== CLDN5 Claudin-5, Homo sapiens ==

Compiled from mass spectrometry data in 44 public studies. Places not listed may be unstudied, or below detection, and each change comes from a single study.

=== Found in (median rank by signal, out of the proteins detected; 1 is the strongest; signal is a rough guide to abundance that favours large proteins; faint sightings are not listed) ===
liver sinusoidal endothelial cells [no. 970 of 6800 (1 study)]
HUVEC [no. 1600 of 8500 (3 studies, 1000 to 5900)]
platelets [no. 1200 of 3800 (2 studies, 760 to 1600)]
cardiac endothelial cells [no. 1800 of 8400 (1 study)]
dermal microvascular endothelial cells [no. 1800 of 6500 (1 study)]
blood platelets [no. 1100 of 2600 (2 studies, 990 to 1200)]
endothelial colony forming cells [no. 2000 of 8300 (1 study)]
kidney endothelial cells [no. 2300 of 8500 (1 study)]
lung endothelial cells [no. 2600 of 8500 (1 study)]
brain endothelial cells [no. 2900 of 8500 (1 study)]
liver endothelial cells [no. 3000 of 8400 (1 study)]
dermal lymphatic endothelial cells [no. 2200 of 4600 (1 study)]
thoracic aorta [no. 2900 of 6800 (1 study)]
umbilical vein endothelial cells [no. 2700 of 5600 (2 studies, 2000 to 3400)]
lung microvascular endothelial cells [no. 2600 of 4600 (1 study)]
peripheral blood mononuclear cells [no. 3100 of 6300 (3 studies, 1500 to 3200)]
olfactory bulb [no. 2300 of 3300 (1 study)]
occipital artery [no. 2800 of 4200 (1 study)]
aortic endothelial cells [no. 3400 of 6100 (2 studies, 1900 to 4900)]
subcutaneous adipose tissue [no. 3000 of 4800 (2 studies, 2700 to 3300)]
temporal artery [no. 2900 of 4200 (1 study)]
skeletal muscle [no. 3200 of 5100 (1 study)]
blood outgrowth endothelial cells [no. 4300 of 8300 (1 study)]
placenta barrier model [no. 4600 of 7000 (1 study)]
prefrontal cortex [no. 5200 of 8500 (1 study)]
breast [no. 5100 of 7300 (1 study)]
T-ALL cells [no. 5200 of 7500 (1 study)]

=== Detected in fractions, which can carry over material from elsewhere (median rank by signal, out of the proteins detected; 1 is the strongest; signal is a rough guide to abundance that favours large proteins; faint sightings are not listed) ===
cerebral cortex, microvessels [no. 360 of 6100 (1 study)]
blood plasma, extracellular vesicles [no. 200 of 1400 (2 studies, 88 to 320)]
umbilical vein endothelial cells, mitochondria [no. 340 of 2900 (1 study)]

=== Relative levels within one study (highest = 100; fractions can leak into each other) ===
liver sinusoidal endothelial cells 100, Kupffer cells 33
RPMI-8402 cells 100, MOLT-13 cells 97, TMD5 cells 23, COG-LL-332h cells 20, down to HAL-01 cells 10
stromal vascular fraction 100, white adipose tissue 45, adipocytes 5

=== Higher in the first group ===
day 2 vs day 0 of neuronal differentiation — H9 human embryonic stem cells differentiating into induced neurons by NGN2 induction — 4.4× (n=2)
day 4 vs day 0 of neuronal differentiation — H9 human embryonic stem cells differentiating into induced neurons by NGN2 induction — 10× (n=2)
day 6 vs day 0 of neuronal differentiation — H9 human embryonic stem cells differentiating into induced neurons by NGN2 induction — 24× (n=2)
day 8 vs day 0 of neuronal differentiation — H9 human embryonic stem cells differentiating into induced neurons by NGN2 induction — 11× (n=2); this study has 2 more such comparisons
doxycycline-induced EWSR1-FLI1 knockdown vs untreated — human MHH-ES-1 Ewing sarcoma cells with doxycycline-inducible EWSR1-FLI1 shRNA — 67× (n=3)
IGF1 supplementation vs none, day 3 of differentiation — primary human myotubes differentiated in culture from skeletal muscle myoblasts in serum-free medium — 2× (n=4)
miR-143 mimic vs scrambled control miRNA — primary human retinal endothelial cells — 1.5× (n=4)
semantic dementia vs non-demented controls — laser-microdissected grey matter of temporal cortex from human post-mortem brain — 1.6× (n=22)
reconditioning with whole blood vs decellularized — tissue-engineered human veins — 1.5× (n=15)

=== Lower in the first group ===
adrenocortical tumour vs normal adrenal tissue — adrenal gland tissue from children — 1.6× (n=32)
triple-negative breast tumor vs matched adjacent non-tumor tissue — surgically resected breast tissue from patients with triple-negative breast cancer — 2.8× (n=9)
lung tumor vs normal tumor-adjacent tissue — lung tissue of non-small cell lung cancer patients — 5.2× (n=25)
laminar shear stress vs static — human umbilical vein endothelial cells (HUVEC) cultured under flow or static conditions — 1.8× (n=4)
oscillatory shear stress vs static — human umbilical vein endothelial cells (HUVEC) cultured under flow or static conditions — 1.8× (n=4)

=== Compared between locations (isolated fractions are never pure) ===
primary adipocytes vs stromal vascular fraction — Homo sapiens — 19× lower (n=7)
blood outgrowth endothelial cells vs umbilical vein endothelial cells, both untreated — Homo sapiens — 4.8× lower (n=3)
isolated cerebral vessels vs bulk cortical tissue — cortical brain tissue of healthy adult humans — 250× higher (n=4)
immortalized HCMEC/D3 cells vs primary HBMVEC — Homo sapiens — 34× lower (n=3)
whole adipose tissue vs stromal vascular fraction — Homo sapiens — 2× lower (n=7)

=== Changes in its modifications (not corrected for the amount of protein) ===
T207 phosphorylation (O00501): CRP-XL (10 µg/ml, 5 min) vs resting — washed blood platelets from healthy adult volunteers — 1.7× higher (n=5)